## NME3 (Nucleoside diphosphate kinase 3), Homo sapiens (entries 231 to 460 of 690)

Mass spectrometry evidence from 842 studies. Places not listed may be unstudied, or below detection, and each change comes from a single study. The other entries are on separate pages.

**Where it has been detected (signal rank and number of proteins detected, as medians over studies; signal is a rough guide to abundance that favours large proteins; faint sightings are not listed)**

- epithelium overlying fibroblastic foci: rank 1500 of 2500 (1 study)
- skin fibroblasts: rank 2300 of 5700 (3 studies, 400 to 3300)
- peripheral blood leukocytes: rank 1900 of 4100 (1 study)
- esophagus: rank 2300 of 5800 (3 studies, 1400 to 2800)
- MCF-7 cells: rank 2400 of 6100 (20 studies, middle half 1600 to 3000)
- ileum: rank 1800 of 3500 (1 study)
- AML blasts: rank 2300 of 5800 (2 studies, 2200 to 2400)
- chronic lymphocytic leukemia cells: rank 1900 of 3800 (3 studies, 1900 to 2100)
- placenta: rank 1500 of 2500 (1 study)
- adrenal medulla: rank 1500 of 2400 (1 study)
- DKFZ-BT66 cells: rank 2300 of 5700 (1 study)
- LNCaP AI cells: rank 2500 of 6700 (1 study)
- cerebral organoids: rank 2500 of 6800 (5 studies, 2000 to 3100)
- parietal cortex: rank 1900 of 3700 (1 study)
- skin organoid epidermis: rank 2600 of 7100 (1 study)
- middle temporal gyrus: rank 1800 of 3200 (1 study)
- macrophages: rank 1900 of 3600 (2 studies, 1700 to 2100)
- monocyte-derived macrophages: rank 2300 of 5700 (7 studies, 1600 to 3700)
- gastric cancer cell lines: rank 2700 of 7500 (1 study)
- lung tumor: rank 2100 of 4700 (5 studies, 920 to 2500)
- Panc-1 cells: rank 2500 of 6200 (6 studies, 540 to 2800)
- Calu-3 cells (Homo sapiens with Severe acute respiratory syndrome coronavirus 2): rank 2700 of 7400 (4 studies, 1500 to 4100)
- CD4+ T cells: rank 2800 of 7700 (2 studies, 1700 to 3800)
- myospheres: rank 1600 of 2500 (1 study)
- blood outgrowth endothelial cells: rank 2900 of 8300 (1 study)
- LP-1 cells: rank 2800 of 8100 (1 study)
- kidney endothelial cells: rank 2900 of 8500 (1 study)
- pancreatic cancer cell lines: rank 1900 of 3500 (1 study)
- UPMM2 cells: rank 1700 of 3000 (1 study)
- N/TERT-1 keratinocytes: rank 2600 of 6900 (1 study)
- visceral adipose tissue: rank 1500 of 2400 (2 studies, 1400 to 1700)
- ERα-CALUX cells: rank 2200 of 4700 (1 study)
- soleus muscle: rank 1900 of 3600 (1 study)
- ARPE-19 cells: rank 2600 of 6600 (2 studies, 2300 to 2900)
- SiHa cells (Homo sapiens with Human papillomavirus type 16): rank 2000 of 3900 (1 study)
- ME-1 cells: rank 2400 of 5800 (1 study)
- VCaP cells: rank 2600 of 6300 (2 studies, 2300 to 2800)
- HFF-1 cells (Homo sapiens with Human betaherpesvirus 5): rank 2300 of 5100 (1 study)
- cardiac endothelial cells: rank 3000 of 8400 (1 study)
- H460 cells: rank 2600 of 6500 (1 study)
- synovial fibroblasts: rank 2500 of 6000 (1 study)
- thrombus: rank 1600 of 2300 (1 study)
- pelvis bone marrow: rank 2400 of 5500 (1 study)
- stratum corneum: rank 1900 of 3500 (1 study)
- MCF7-TR cells: rank 1800 of 3100 (1 study)
- A549 cells: rank 2700 of 6700 (20 studies, middle half 1900 to 3000)
- RD cells: rank 2900 of 7700 (2 studies, 2500 to 3300)
- vertebra: rank 2500 of 5700 (1 study)
- sperm: rank 2300 of 5000 (5 studies, 1100 to 3100)
- peripheral blood leukemia cells: rank 2500 of 5600 (3 studies, 2200 to 2600)
- HaCaT cells: rank 2600 of 6200 (4 studies, 850 to 4600)
- RH36 cells: rank 2200 of 4300 (1 study)
- kidney organoids: rank 2200 of 4200 (1 study)
- VM-Cub-1 cells: rank 1600 of 2400 (1 study)
- pluripotent stem cells: rank 2500 of 5600 (1 study)
- SH-SY5Y cells: rank 2900 of 7500 (11 studies, middle half 2300 to 4600)
- lentoid bodies: rank 3100 of 8700 (1 study)
- enteroids: rank 2700 of 6300 (1 study)
- B cells: rank 1800 of 2900 (3 studies, 330 to 4600)
- endometrium: rank 2100 of 4000 (1 study)
- Ishikawa cells: rank 2500 of 5400 (2 studies, 2400 to 2500)
- iPSC-derived cardiomyocytes: rank 2700 of 6300 (4 studies, 2100 to 3200)
- podocytes: rank 1800 of 2900 (1 study)
- hepatic stellate cells: rank 2700 of 6400 (1 study)
- colorectal tumor: rank 2400 of 5100 (4 studies, 1300 to 2700)
- HEK293T cells: rank 2700 of 6300 (28 studies, middle half 2400 to 3300)
- HUVEC: rank 2700 of 6500 (5 studies, 2100 to 4100)
- bone marrow mesenchymal stem cells: rank 2500 of 5500 (2 studies, 1300 to 3800)
- KM12L4a cells: rank 2600 of 5600 (1 study)
- vertebra bone marrow: rank 2500 of 5400 (1 study)
- neurons: rank 2600 of 5800 (1 study)
- SW1463 cells: rank 3200 of 8600 (1 study)
- SK-OV-3 cells: rank 2400 of 4900 (2 studies, 1900 to 2900)
- HSMM-C3 cells: rank 2200 of 4100 (1 study)
- K562 cells: rank 2900 of 7000 (12 studies, middle half 2500 to 3900)
- embryonic stem cells: rank 2900 of 7200 (5 studies, 1700 to 5300)
- dermal fibroblasts: rank 2600 of 5800 (5 studies, 510 to 3000)
- colorectal cancer organoids: rank 2800 of 6400 (1 study)
- bone marrow mesenchymal stromal cells: rank 2400 of 4800 (2 studies, 1800 to 3100)
- intestinal organoid monolayers (Homo sapiens with microbial community): rank 2800 of 6300 (1 study)
- LS174T cells: rank 2700 of 6000 (1 study)
- colon organoids: rank 3000 of 7500 (1 study)
- temporal lobe: rank 2100 of 3800 (1 study)
- 451Lu cells: rank 2200 of 4000 (1 study)
- HPAF-II cells: rank 2100 of 3400 (2 studies, 910 to 3200)
- granulosa cells: rank 2400 of 4600 (3 studies, 1800 to 3200)
- intracellular in epithelial cells (Pseudomonas aeruginosa with Homo sapiens): rank 2300 of 4200 (1 study)
- iris: rank 1800 of 2800 (1 study)
- liver endothelial cells: rank 3200 of 8400 (1 study)
- HCT116 cells: rank 2700 of 6000 (19 studies, middle half 1900 to 3300)
- internal thoracic artery endothelial cells: rank 1900 of 3000 (1 study)
- cortical organoids: rank 2500 of 4900 (4 studies, 2200 to 2900)
- left ventricle myocardium: rank 1800 of 2700 (2 studies, 1800 to 1900)
- iPSC-derived macrophages: rank 2400 of 4500 (4 studies, 1200 to 3600)
- OMM2.3 cells: rank 2000 of 3300 (1 study)
- HFF-1 cells: rank 2600 of 5400 (3 studies, 2100 to 2700)
- hTERT RPE-1 cells: rank 2800 of 6100 (2 studies, 2100 to 3400)
- tumor: rank 2800 of 6200 (1 study)
- muscle-tendon tissue: rank 2000 of 3000 (1 study)
- RPMI-8226 cells: rank 2800 of 6200 (2 studies)
- BT-549 cells: rank 3000 of 7000 (1 study)
- peripheral blood AML blasts: rank 2700 of 5500 (1 study)
- KM12SM cells: rank 2900 of 6700 (1 study)
- Hep3B2.1-7 cells: rank 2900 of 6600 (1 study)
- hepatocyte spheroids: rank 2100 of 3400 (2 studies, 2000 to 2300)
- iPSC-derived cardiomyocyte differentiation culture: rank 2400 of 4400 (1 study)
- MOLM-13 cells: rank 2900 of 6600 (2 studies, 2000 to 3900)
- germinal vesicle oocytes: rank 2800 of 6000 (1 study)
- double-positive cells: rank 2700 of 5800 (1 study)
- A549 cells (Homo sapiens with Human adenovirus C serotype 5): rank 2700 of 5600 (1 study)
- lung endothelial cells: rank 3300 of 8500 (1 study)
- mesangial cells: rank 3000 of 6800 (1 study)
- NB1 cells: rank 3300 of 8300 (2 studies, 2500 to 4200)
- carotid atherosclerotic plaque: rank 2400 of 4400 (1 study)
- brown adipocytes: rank 2000 of 3100 (1 study)
- AsPC-1 cells: rank 2500 of 4600 (2 studies, 1200 to 3800)
- embryoid bodies: rank 3600 of 9500 (1 study)
- dentate gyrus: rank 2600 of 4900 (1 study)
- MAST109 cells: rank 3400 of 8700 (1 study)
- iPSC-derived cardiac cells: rank 3100 of 6800 (1 study)
- PC-3 cells: rank 3200 of 7200 (6 studies, 1400 to 4300)
- GSC456 glioblastoma stem cells: rank 3100 of 7000 (1 study)
- aortic endothelial cells: rank 3500 of 8600 (1 study)
- head and neck squamous cell carcinoma tumor: rank 3600 of 9200 (1 study)
- lung microvascular endothelial cells: rank 2500 of 4600 (1 study)
- A375 cells: rank 2800 of 5600 (6 studies, 2100 to 4700)
- coronary artery endothelial cells: rank 2100 of 3100 (3 studies, 1400 to 2200)
- EBC-1 cells: rank 3100 of 7100 (1 study)
- pancreatic duct-like organoids: rank 2700 of 5200 (2 studies, 1900 to 3500)
- high-grade glioma: rank 2500 of 4600 (1 study)
- iPSC-derived cardioids: rank 2600 of 4600 (1 study)
- memory T cells: rank 2800 of 5500 (1 study)
- 2-cell embryo: rank 3000 of 6100 (1 study)
- transplanted colon organoids: rank 2600 of 4700 (1 study)
- valve interstitial cells: rank 3300 of 7600 (1 study)
- A-498 cells: rank 3300 of 7400 (1 study)
- placenta barrier model: rank 3200 of 7000 (1 study)
- SW48 cells: rank 2200 of 3400 (1 study)
- DLD-1 cells: rank 3100 of 6600 (5 studies, 2600 to 4500)
- CD4+CCR6+ T cells: rank 2700 of 5000 (1 study)
- LGG275 astrocytoma cells: rank 2800 of 5300 (1 study)
- femoral artery: rank 2300 of 3600 (1 study)
- 143B cells: rank 2600 of 4500 (1 study)
- KURAMOCHI cells: rank 2800 of 5100 (1 study)
- brain endothelial cells: rank 3600 of 8500 (1 study)
- HMy2.C1R cells: rank 3400 of 7700 (1 study)
- liver sinusoidal endothelial cells: rank 3200 of 6800 (1 study)
- blood platelets: rank 2500 of 4100 (1 study)
- acute myeloid leukemia cells: rank 2600 of 4300 (1 study)
- NCI-H660 cells: rank 3800 of 9500 (1 study)
- osteoblasts: rank 3300 of 7100 (1 study)
- HCC1937 cells: rank 2500 of 4100 (1 study)
- MM.1S cells: rank 3100 of 6400 (6 studies, 2500 to 4400)
- KM12 cells: rank 3200 of 6700 (1 study)
- EGI-1 cells: rank 3000 of 5800 (1 study)
- HEK293T cells (Homo sapiens with Severe acute respiratory syndrome coronavirus 2): rank 2800 of 5200 (1 study)
- OECM-1 cells: rank 3200 of 6700 (1 study)
- fibroblasts: rank 3000 of 5700 (4 studies, 71 to 3800)
- OE19 cells: rank 2300 of 3200 (1 study)
- AGS cells: rank 2900 of 5300 (3 studies, 2700 to 3300)
- Flp-In 293 cells: rank 3500 of 7700 (1 study)
- HL-60 cells: rank 3000 of 5500 (4 studies, 1100 to 3800)
- patient-derived glioblastoma cells: rank 2600 of 4100 (1 study)
- A549 cells (Homo sapiens with Influenza B virus): rank 2900 of 5300 (1 study)
- 293T cells (Homo sapiens with Severe acute respiratory syndrome coronavirus 2): rank 3500 of 7600 (1 study)
- HUVEC-CS cells: rank 3100 of 5900 (1 study)
- 293T cells: rank 3500 of 7600 (1 study)
- organotypic epidermis: rank 3300 of 6700 (1 study)
- BT-20 cells: rank 3200 of 6000 (2 studies, 2000 to 4400)
- SK-MEL-28 cells: rank 4300 of 11000 (1 study)
- HMC3 cells: rank 3700 of 8100 (2 studies, 3400 to 4000)
- KYSE-270 cells: rank 3700 of 8300 (1 study)
- hESC-derived organoids: rank 3500 of 7200 (1 study)
- BT-474 cells: rank 3200 of 5800 (4 studies, 2100 to 3500)
- NCI-H1975 cells: rank 3700 of 7900 (1 study)
- SK-MEL-147 cells: rank 3700 of 8000 (1 study)
- mesenchymal stem cells: rank 2900 of 5100 (4 studies, 1700 to 4900)
- OCI-AML3 cells: rank 2700 of 4300 (3 studies, 1800 to 3600)
- DU145 cells: rank 3300 of 6200 (2 studies, 2900 to 3700)
- pleura: rank 3100 of 5500 (1 study)
- CD34+ hematopoietic stem/progenitor cells: rank 3500 of 7000 (1 study)
- giant cell tumor of bone cells: rank 3500 of 7000 (1 study)
- stem cell-derived cerebral organoids: rank 3100 of 5600 (1 study)
- MDA-MB-231 cells: rank 3600 of 7000 (9 studies, middle half 2900 to 3800)
- CD4+ CAR-T cells: rank 3000 of 5100 (1 study)
- diffuse intrinsic pontine glioma cells: rank 2600 of 3800 (1 study)
- SK-BR-3 cells: rank 3200 of 5600 (1 study)
- A549-ACE2 cells (Homo sapiens with Severe acute respiratory syndrome-related coronavirus): rank 3200 of 5700 (1 study)
- dental pulp stem cells: rank 2800 of 4400 (1 study)
- mammary xenograft tumor (Homo sapiens with Mus musculus): rank 3800 of 8100 (1 study)
- MDA-MB-468 cells: rank 4000 of 8800 (2 studies, 3900 to 4100)
- CD8+ CAR-T cells: rank 3400 of 6400 (1 study)
- glioma stem cells: rank 4000 of 8500 (2 studies, 3800 to 4100)
- SK-N-BE(2) cells (Homo sapiens with Human alphaherpesvirus 3): rank 3200 of 5600 (1 study)
- MKL-1 cells (Homo sapiens with Merkel cell polyomavirus): rank 2700 of 3900 (1 study)
- Ramos cells: rank 3600 of 6800 (1 study)
- prefrontal cortex: rank 4000 of 8500 (1 study)
- WM239A cells: rank 3700 of 7200 (1 study)
- NCI-H929 cells: rank 4000 of 8500 (1 study)
- kidney tubular epithelial cells: rank 4200 of 9200 (1 study)
- intestinal epithelial cell monolayers: rank 3200 of 5500 (1 study)
- dermal lymphatic endothelial cells: rank 3000 of 4600 (1 study)
- HPAC cells: rank 3500 of 6100 (1 study)
- PLB-985 cells: rank 3400 of 5900 (1 study)
- oral squamous cell carcinoma: rank 3000 of 4600 (1 study)
- KCNR cells: rank 4100 of 8700 (1 study)
- neural progenitor cells: rank 3600 of 6500 (2 studies, 3000 to 4100)
- A549-hACE2 cells (Homo sapiens with Severe acute respiratory syndrome coronavirus 2): rank 3600 of 6700 (1 study)
- peripheral blood mononuclear cells: rank 3400 of 5900 (5 studies, 660 to 3800)
- A549-hACE2 cells: rank 3600 of 6700 (1 study)
- A549-ACE2 cells (Homo sapiens with Severe acute respiratory syndrome coronavirus 2): rank 3500 of 6000 (2 studies, 3300 to 3700)
- THP-1 macrophages (Homo sapiens with Vaccinia virus): rank 3800 of 7200 (1 study)
- naive T cells: rank 3300 of 5400 (1 study)
- fibroblasts (Homo sapiens with Human betaherpesvirus 5): rank 3700 of 6900 (1 study)
- Huh7 xenograft tumor (Homo sapiens with Mus musculus): rank 3100 of 4400 (1 study)
- MIA PaCa-2 cells: rank 3800 of 6500 (4 studies, 3200 to 5200)
- BJ-5ta cells: rank 3800 of 6400 (1 study)
- A549-ACE2 cells: rank 3500 of 5700 (3 studies, 3200 to 3700)
- HepG2 cells: rank 4200 of 7800 (11 studies, middle half 3200 to 4500)
- NCI-H1568 cells: rank 4000 of 7200 (1 study)
- osteosarcoma cells: rank 4000 of 7100 (1 study)
- HLE-B3 cells: rank 3200 of 4600 (1 study)
- Huh7 cells (Homo sapiens with MERS coronavirus): rank 3900 of 6900 (1 study)
- dermal microvascular endothelial cells: rank 3900 of 6700 (2 studies)
- LX-2 cells: rank 4100 of 7300 (2 studies, 3800 to 4500)
- iPSC-derived neural cells: rank 4400 of 8300 (1 study)
- HFFF2 cells: rank 4000 of 6700 (1 study)
- tumor pericytes: rank 3600 of 5600 (1 study)
- MD55A3 cells: rank 4300 of 7700 (1 study)
- HPNE cells: rank 3400 of 4900 (1 study)